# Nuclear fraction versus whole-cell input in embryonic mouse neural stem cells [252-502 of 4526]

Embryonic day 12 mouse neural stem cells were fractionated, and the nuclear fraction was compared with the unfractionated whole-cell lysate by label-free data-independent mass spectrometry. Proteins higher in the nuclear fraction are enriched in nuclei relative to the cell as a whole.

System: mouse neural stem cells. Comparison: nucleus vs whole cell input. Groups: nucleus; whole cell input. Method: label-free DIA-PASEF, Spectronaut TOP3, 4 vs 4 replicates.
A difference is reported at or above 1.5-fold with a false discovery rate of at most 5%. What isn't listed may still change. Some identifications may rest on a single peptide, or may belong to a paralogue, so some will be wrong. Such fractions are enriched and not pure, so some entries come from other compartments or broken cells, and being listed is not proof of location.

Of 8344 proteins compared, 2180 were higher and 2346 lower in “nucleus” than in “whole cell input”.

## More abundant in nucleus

| Symbol | Accession | Factor | Consistent replicates |
| --- | --- | --- | --- |
| Gatad2a | Q8CHY6 | 7.3× | 4/4 |
| Incenp | Q9WU62 | 7.3× | 4/4 |
| Zfp292 | Q9Z2U2 | 7.3× | 4/4 |
| Baz1a | O88379 | 7.2× | 4/4 |
| Znhit1 | Q8R331 | 7.2× | 4/4 |
| Rbmxl1 | Q91VM5 | 7.2× | 4/4 |
| Nolc1 | E9Q5C9 | 7.2× | 4/4 |
| Cecr2 | E9Q2Z1 | 7.2× | 4/4 |
| Gatad2b | Q8VHR5 | 7.2× | 4/4 |
| Acin1 | Q9JIX8 | 7.1× | 4/4 |
| Dcaf13 | Q6PAC3 | 7.1× | 4/4 |
| Cgnl1 | Q6AW69 | 7× | 4/4 |
| Cntnap1 | O54991 | 7× | 2/2 |
| Taf3 | Q5HZG4 | 7× | 4/4 |
| Foxn3 | Q499D0 | 7× | 4/4 |
| Nfix | P70257 | 7× | 4/4 |
| Arid1a | A2BH40 | 6.9× | 4/4 |
| Snx13 | Q6PHS6 | 6.9× | 3/3 |
| Nop2 | Q922K7 | 6.9× | 4/4 |
| Pdcd11 | Q6NS46 | 6.9× | 4/4 |
| Thoc6 | Q5U4D9 | 6.9× | 4/4 |
| Rcl1 | Q9JJT0 | 6.8× | 4/4 |
| Smarcc2 | Q6PDG5 | 6.8× | 4/4 |
| Rest | Q8VIG1 | 6.8× | 4/4 |
| Smarcd1 | Q61466 | 6.8× | 4/4 |
| Bcl11a | Q9QYE3 | 6.7× | 4/4 |
| Ssrp1 | Q08943 | 6.7× | 4/4 |
| Tmem263 | Q9DAM7 | 6.7× | 4/4 |
| Irf2 | P23906 | 6.6× | 4/4 |
| Nono | Q99K48 | 6.5× | 4/4 |
| Cdyl2 | Q9D5D8 | 6.5× | 4/4 |
| Sap18 | O55128 | 6.5× | 4/4 |
| Znf653 | Q6YND2 | 6.5× | 4/4 |
| Brd7 | O88665 | 6.5× | 4/4 |
| Cenpn | Q9CZW2 | 6.5× | 4/4 |
| Nol6 | Q8R5K4 | 6.4× | 4/4 |
| Nhp2 | Q9CRB2 | 6.4× | 4/4 |
| Sfpq | Q8VIJ6 | 6.3× | 4/4 |
| Yeats4 | Q9CR11 | 6.3× | 4/4 |
| Rad21 | Q61550 | 6.3× | 4/4 |
| Ino80 | Q6ZPV2 | 6.3× | 4/4 |
| Utp4 | Q8R2N2 | 6.2× | 4/4 |
| Mphosph10 | Q810V0 | 6.2× | 4/4 |
| Pum3 | Q8BKS9 | 6.2× | 4/4 |
| Gar1 | Q9CY66 | 6.2× | 4/4 |
| Ncbp3 | Q8BZR9 | 6.2× | 4/4 |
| Emg1 | O35130 | 6.2× | 4/4 |
| Arid2 | E9Q7E2 | 6.2× | 4/4 |
| Prpf8 | Q99PV0 | 6.1× | 4/4 |
| Wdr75 | Q3U821 | 6.1× | 4/4 |
| Nipbl | Q6KCD5 | 6.1× | 4/4 |
| Srfbp1 | Q9CZ91 | 6.1× | 4/4 |
| Pnn | O35691 | 6.1× | 4/4 |
| Thoc3 | Q8VE80 | 6.1× | 4/4 |
| Olfml2b | Q3V1G4 | 6× | 4/4 |
| Mbd3 | Q9Z2D8 | 6× | 4/4 |
| Rflnb | Q5SVD0 | 6× | 2/2 |
| Wdr3 | Q8BHB4 | 6× | 4/4 |
| Vps72 | Q62481 | 6× | 4/4 |
| Dek | Q7TNV0 | 5.9× | 4/4 |
| Suv39h2 | Q9EQQ0 | 5.9× | 4/4 |
| Thoc7 | Q7TMY4 | 5.9× | 4/4 |
| Mta3 | Q924K8 | 5.9× | 4/4 |
| Smarca1 | Q6PGB8 | 5.9× | 4/4 |
| Zfhx2 | Q2MHN3 | 5.9× | 4/4 |
| Srek1 | Q8BZX4 | 5.9× | 4/4 |
| H1-1 | P43275 | 5.9× | 4/4 |
| Khdrbs1 | Q60749 | 5.8× | 4/4 |
| Fbll1 | Q80WS3 | 5.8× | 4/4 |
| Rrp1b | Q91YK2 | 5.8× | 4/4 |
| Mau2 | Q9D2X5 | 5.8× | 4/4 |
| Rit1 | P70426 | 5.8× | 4/4 |
| Lactb | Q9EP89 | 5.7× | 4/4 |
| Bcl7c | O08664 | 5.7× | 4/4 |
| Zc3h13 | E9Q784 | 5.7× | 4/4 |
| Suv39h1 | O54864 | 5.7× | 4/4 |
| Dnmt1 | P13864 | 5.7× | 4/4 |
| Ncoa5 | Q91W39 | 5.7× | 4/4 |
| Safb | D3YXK2 | 5.6× | 4/4 |
| Usp48 | Q3V0C5 | 5.6× | 4/4 |
| Safb2 | Q80YR5 | 5.6× | 4/4 |
| Virma | A2AIV2 | 5.6× | 4/4 |
| Cenpa | O35216 | 5.6× | 4/4 |
| Snu13 | Q9D0T1 | 5.6× | 4/4 |
| Znf740 | Q6NZQ6 | 5.6× | 4/4 |
| H1-5 | P43276 | 5.6× | 4/4 |
| Atrx | Q61687 | 5.5× | 4/4 |
| Dhx9 | O70133 | 5.5× | 4/4 |
| Ptbp2 | Q91Z31 | 5.5× | 4/4 |
| Brd4 | Q9ESU6 | 5.5× | 4/4 |
| Znf524 | Q9D0B1 | 5.5× | 4/4 |
| Dpf2 | Q61103 | 5.5× | 4/4 |
| Jade1 | Q6ZPI0 | 5.4× | 4/4 |
| Smarce1 | O54941 | 5.4× | 4/4 |
| Khdrbs2 | Q9WU01 | 5.4× | 4/4 |
| Spin1 | Q61142 | 5.4× | 4/4 |
| Chaf1b | Q9D0N7 | 5.4× | 4/4 |
| Xab2 | Q9DCD2 | 5.4× | 4/4 |
| Nol8 | Q3UHX0 | 5.4× | 4/4 |
| Atad2 | Q8CDM1 | 5.4× | 4/4 |
| Senp7 | Q8BUH8 | 5.3× | 4/4 |
| Rcc1 | Q8VE37 | 5.3× | 4/4 |
| Ubn1 | Q4G0F8 | 5.3× | 4/4 |
| Rbpj | P31266 | 5.3× | 4/4 |
| Kat7 | Q5SVQ0 | 5.3× | 4/4 |
| Smu1 | Q3UKJ7 | 5.3× | 4/4 |
| Mcph1 | Q7TT79 | 5.2× | 4/4 |
| Magi3 | Q9EQJ9 | 5.2× | 4/4 |
| Prdm6 | Q3UZD5 | 5.2× | 4/4 |
| Nhsl2 | B1AXH1 | 5.2× | 4/4 |
| Rbm45 | Q8BHN5 | 5.2× | 4/4 |
| Mrgbp | Q9DAT2 | 5.2× | 4/4 |
| Phf20 | Q8BLG0 | 5.2× | 4/4 |
| Plxna1 | P70206 | 5.2× | 4/4 |
| Imp4 | Q8VHZ7 | 5.2× | 4/4 |
| Smc1a | Q9CU62 | 5.1× | 4/4 |
| Kat5 | Q8CHK4 | 5.1× | 4/4 |
| Pwwp2a | Q69Z61 | 5.1× | 4/4 |
| Nsd3 | Q6P2L6 | 5.1× | 4/4 |
| Zbtb33 | Q8BN78 | 5.1× | 4/4 |
| Pspc1 | Q8R326 | 5.1× | 4/4 |
| Cmas | Q99KK2 | 5.1× | 4/4 |
| Ptbp1 | P17225 | 5.1× | 4/4 |
| Hp1bp3 | Q3TEA8 | 5× | 4/4 |
| Dusp3 | Q9D7X3 | 5× | 4/4 |
| Zfr | O88532 | 5× | 4/4 |

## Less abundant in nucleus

| Gene | Protein id | Factor | Consistent replicates |
| --- | --- | --- | --- |
| Pdxk | Q8K183 | 9× | 4/4 |
| Ipo11 | Q8K2V6 | 8.9× | 4/4 |
| Got1 | P05201 | 8.9× | 4/4 |
| Nme2 | Q01768 | 8.9× | 4/4 |
| Mtr | A6H5Y3 | 8.9× | 4/4 |
| Srm | Q64674 | 8.9× | 4/4 |
| Hemk2 | Q6SKR2 | 8.8× | 2/2 |
| Tbca | P48428 | 8.8× | 4/4 |
| Nsfl1c | Q9CZ44 | 8.8× | 4/4 |
| Heatr3 | Q8BQM4 | 8.8× | 4/4 |
| Tkt | P40142 | 8.8× | 4/4 |
| Anp32e | P97822 | 8.8× | 4/4 |
| Cbr1 | P48758 | 8.7× | 4/4 |
| Pmm2 | Q9Z2M7 | 8.7× | 4/4 |
| Casp3 | P70677 | 8.7× | 4/4 |
| Tmsb4x | P20065 | 8.7× | 3/3 |
| Acly | Q91V92 | 8.7× | 4/4 |
| Rpe | Q8VEE0 | 8.7× | 4/4 |
| Gmfb | Q9CQI3 | 8.6× | 4/4 |
| Cryz | P47199 | 8.6× | 4/4 |
| Pfkl | P12382 | 8.6× | 4/4 |
| Bcl9 | Q9D219 | 8.6× | 4/4 |
| Ctps1 | P70698 | 8.6× | 4/4 |
| Atic | Q9CWJ9 | 8.6× | 4/4 |
| Dpp3 | Q99KK7 | 8.5× | 4/4 |
| Cfap418 | Q3UJP5 | 8.5× | 2/2 |
| Ranbp3 | Q9CT10 | 8.4× | 4/4 |
| Dctpp1 | Q9QY93 | 8.4× | 4/4 |
| Sfr1 | Q8BP27 | 8.3× | 4/4 |
| Akr1a1 | Q9JII6 | 8.3× | 4/4 |
| Snx29 | Q9D3S3 | 8.3× | 3/3 |
| Psmd5 | Q8BJY1 | 8.2× | 4/4 |
| Crkl | P47941 | 8.2× | 4/4 |
| Prdx6 | O08709 | 8.2× | 4/4 |
| Nampt | Q99KQ4 | 8.2× | 4/4 |
| Ldhb | P16125 | 8.1× | 4/4 |
| Oga | Q9EQQ9 | 8.1× | 4/4 |
| Jmjd7 | P0C872 | 8.1× | 3/3 |
| Rbp1 | Q00915 | 8.1× | 4/4 |
| Ube2r2 | Q6ZWZ2 | 8.1× | 4/4 |
| Txnrd1 | Q9JMH6 | 8× | 4/4 |
| Adss2 | P46664 | 8× | 4/4 |
| Osgep | Q8BWU5 | 8× | 4/4 |
| Cad | B2RQC6 | 8× | 4/4 |
| Azi2 | Q9QYP6 | 7.9× | 2/2 |
| Ttll12 | Q3UDE2 | 7.9× | 4/4 |
| Hdhd2 | Q3UGR5 | 7.9× | 4/4 |
| Gclc | P97494 | 7.9× | 4/4 |
| Nans | Q99J77 | 7.9× | 4/4 |
| Gsr | P47791 | 7.9× | 4/4 |
| Nit2 | Q9JHW2 | 7.9× | 4/4 |
| Gbe1 | Q9D6Y9 | 7.8× | 4/4 |
| Idh1 | O88844 | 7.8× | 4/4 |
| Idi1 | P58044 | 7.8× | 4/4 |
| Pts | Q9R1Z7 | 7.8× | 2/2 |
| Acot7 | Q91V12 | 7.8× | 4/4 |
| Gfus | P23591 | 7.8× | 3/3 |
| Fto | Q8BGW1 | 7.8× | 4/4 |
| Ddah2 | Q99LD8 | 7.8× | 4/4 |
| Ensa | P60840 | 7.7× | 3/3 |
| Pnp | P23492 | 7.7× | 4/4 |
| Esd | Q9R0P3 | 7.7× | 4/4 |
| Ptpa | P58389 | 7.7× | 4/4 |
| Psmg1 | Q9JK23 | 7.7× | 4/4 |
| Ppa1 | Q9D819 | 7.6× | 4/4 |
| Sord | Q64442 | 7.6× | 3/3 |
| Myg1 | Q9JK81 | 7.6× | 4/4 |
| Apeh | Q8R146 | 7.6× | 4/4 |
| Ate1 | Q9Z2A5 | 7.6× | 3/3 |
| Pctp | P53808 | 7.6× | 3/3 |
| Shank2 | Q80Z38 | 7.6× | 3/3 |
| Nek9 | Q8K1R7 | 7.6× | 4/4 |
| Ube2k | P61087 | 7.5× | 4/4 |
| Itpa | Q9D892 | 7.5× | 4/4 |
| Csad | Q9DBE0 | 7.5× | 2/2 |
| Rnpep | Q8VCT3 | 7.5× | 4/4 |
| Aars1 | Q8BGQ7 | 7.5× | 4/4 |
| Gpr89 | Q8BS95 | 7.5× | 3/3 |
| Clns1a | Q61189 | 7.4× | 4/4 |
| Pfdn6 | Q03958 | 7.4× | 4/4 |
| Sgta | Q8BJU0 | 7.4× | 4/4 |
| Clic1 | Q9Z1Q5 | 7.4× | 4/4 |
| Tsnax | Q9QZE7 | 7.4× | 4/4 |
| Arl3 | Q9WUL7 | 7.4× | 4/4 |
| Thumpd1 | Q99J36 | 7.4× | 4/4 |
| Gstp1 | P19157 | 7.3× | 4/4 |
| Mcmbp | Q8R3C0 | 7.3× | 4/4 |
| Pmvk | Q9D1G2 | 7.3× | 4/4 |
| Pepd | Q11136 | 7.3× | 4/4 |
| Tiprl | Q8BH58 | 7.3× | 4/4 |
| Jpt2 | Q6PGH2 | 7.3× | 4/4 |
| Prorsd1 | Q9D820 | 7.2× | 2/2 |
| Psmg3 | Q9CZH3 | 7.2× | 4/4 |
| Czib | Q8BHG2 | 7.2× | 4/4 |
| Adissp | Q9D1K7 | 7.2× | 4/4 |
| Fasn | P19096 | 7.2× | 4/4 |
| Ppp1r14b | Q62084 | 7.2× | 4/4 |
| Sra1 | Q80VJ2 | 7.2× | 3/3 |
| Pdxp | P60487 | 7.2× | 4/4 |
| Psmg4 | P0C7N9 | 7.2× | 4/4 |
| Nt5c3b | Q3UFY7 | 7.2× | 4/4 |
| Ppp1r7 | Q3UM45 | 7.2× | 4/4 |
| Pycr3 | Q9DCC4 | 7.2× | 4/4 |
| Nudt3 | Q9JI46 | 7.2× | 3/3 |
| Ube2v1 | Q9CZY3 | 7.1× | 4/4 |
| Pgk1 | P09411 | 7.1× | 4/4 |
| Gmppb | Q8BTZ7 | 7.1× | 4/4 |
| Dstn | Q9R0P5 | 7.1× | 4/4 |
| Cand2 | Q6ZQ73 | 7.1× | 4/4 |
| Prdx1 | P35700 | 7.1× | 4/4 |
| Arhgdia | Q99PT1 | 7.1× | 4/4 |
| Ldha | P06151 | 7× | 4/4 |
| Ppp6c | Q9CQR6 | 7× | 4/4 |
| Ube2g1 | P62254 | 7× | 4/4 |
| Tyms | P07607 | 7× | 4/4 |
| Eno1 | P17182 | 7× | 4/4 |
| Nrdc | Q8BHG1 | 7× | 4/4 |
| Aldoa | P05064 | 6.9× | 4/4 |
| Anp32b | Q9EST5 | 6.9× | 4/4 |
| Txnl1 | Q8CDN6 | 6.9× | 4/4 |
| Rnh1 | Q91VI7 | 6.9× | 4/4 |
| Uchl3 | Q9JKB1 | 6.9× | 4/4 |
| Acp1 | Q9D358 | 6.9× | 4/4 |
| Mettl1 | Q9Z120 | 6.9× | 4/4 |
| Ark2n | Q8BH50 | 6.9× | 4/4 |